Title: LPU83_3722 Multidrug efflux transporter in Rhizobium favelukesii

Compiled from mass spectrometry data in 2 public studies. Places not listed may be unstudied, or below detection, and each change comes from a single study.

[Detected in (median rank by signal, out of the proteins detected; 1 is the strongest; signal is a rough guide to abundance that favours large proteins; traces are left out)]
cultured cells | #930 of 3300 (1 study)

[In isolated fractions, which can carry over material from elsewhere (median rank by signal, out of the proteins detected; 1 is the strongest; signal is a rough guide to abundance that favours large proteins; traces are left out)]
cultured cells, culture medium | #200 of 1000 (1 study)
cultured cells, membranes | #820 of 2800 (1 study)